Caenorhabditis elegans CELE_Y57G11A.2 – Vitelline membrane outer layer protein 1

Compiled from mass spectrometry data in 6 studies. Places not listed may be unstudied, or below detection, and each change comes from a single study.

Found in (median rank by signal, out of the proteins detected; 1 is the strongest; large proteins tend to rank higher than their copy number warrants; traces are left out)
- whole organism | no. 2800 of 4900 (2 studies, 2100 to 3600)
- young adult | no. 3500 of 5400 (1 study)
- whole body | no. 3500 of 5200 (2 studies)

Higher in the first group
- polysome fraction of Caenorhabditis elegans | GCN1 mutant vs wild type, young | 1.7× (n=3)